== Arabidopsis thaliana At2g34460 – Uncharacterized protein At2g34460, chloroplastic ==

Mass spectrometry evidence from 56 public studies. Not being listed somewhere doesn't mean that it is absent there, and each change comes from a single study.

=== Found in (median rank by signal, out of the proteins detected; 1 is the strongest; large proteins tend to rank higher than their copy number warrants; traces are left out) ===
rosette | rank 420 of 3800 (3 studies, 210 to 660)
seedling (Arabidopsis thaliana with Actinacidiphila cocklensis) | rank 500 of 2400 (1 study)
seedling (Arabidopsis thaliana with Actinacidiphila bryophytorum) | rank 530 of 2400 (1 study)
shoot | rank 760 of 4400 (5 studies, 740 to 930)
dry seed | rank 720 of 2800 (1 study)
seed | rank 930 of 4400 (2 studies, 570 to 1300)
leaf | rank 750 of 2500 (13 studies, middle half 440 to 1000)
seedling | rank 1000 of 3800 (17 studies, middle half 700 to 1300)
leaf epidermis (Arabidopsis thaliana with Fusarium graminearum) | rank 1100 of 3600 (1 study)
whole plant | rank 1400 of 4600 (5 studies, 470 to 3600)
leaf epidermis | rank 1800 of 3700 (1 study)
cell suspension culture | rank 2600 of 4800 (1 study)

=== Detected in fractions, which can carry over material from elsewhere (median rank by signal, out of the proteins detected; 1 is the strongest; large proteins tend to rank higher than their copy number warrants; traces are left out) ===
chloroplasts | rank 87 of 3700 (1 study)
shoot, thylakoids | rank 220 of 2600 (1 study)
leaf, thylakoid membranes | rank 170 of 1100 (3 studies, 140 to 190)
leaf, chloroplasts | rank 260 of 1400 (1 study)
seed, polysomes | rank 1000 of 5300 (1 study)
cultured cells, clathrin-coated vesicles | rank 880 of 3400 (1 study)
seed, monosomes | rank 1800 of 6300 (1 study)

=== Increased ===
24 h white light vs 0 h (etiolated), in whole seedlings of Arabidopsis thaliana Col-0 grown 3 days in the dark: 3× (n=3)
48 h white light vs 0 h (etiolated), in whole seedlings of Arabidopsis thaliana Col-0 grown 3 days in the dark: 5.1× (n=3)
72 h white light vs 0 h (etiolated), in whole seedlings of Arabidopsis thaliana Col-0 grown 3 days in the dark: 7.9× (n=3)
96 h white light vs 0 h (etiolated), in whole seedlings of Arabidopsis thaliana Col-0 grown 3 days in the dark: 9.3× (n=3)
light-grown vs dark-grown, in Arabidopsis thaliana cell suspension cultures: 4× (n=4)
carbon starvation vs control with carbon, in Arabidopsis thaliana Col-0 plants: 1.9× (n=4)

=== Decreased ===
gun1-101 clpc1 double mutant (20 days) vs wild type (11 days), in seedlings of Arabidopsis thaliana Col-0: 1.6× (n=3)
lincomycin vs untreated, in Col-0, in 6-day-old Arabidopsis thaliana Col-0 seedlings: 7.5× (n=3)
lincomycin vs untreated, in gun1-102 mutant, in 6-day-old Arabidopsis thaliana gun1-102 mutant seedlings: 3.1× (n=3)
nitrogen starvation vs control with nitrogen, in Arabidopsis thaliana Col-0 plants: 4.1× (n=4)

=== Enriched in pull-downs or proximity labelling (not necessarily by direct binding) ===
BIN2-YFP-TurboID vs YFP-YFP-TurboID proximity labeling, in transgenic Arabidopsis thaliana seedlings expressing TurboID fusions, grown 16 days on 14N or 15N medium: 8× (n=2)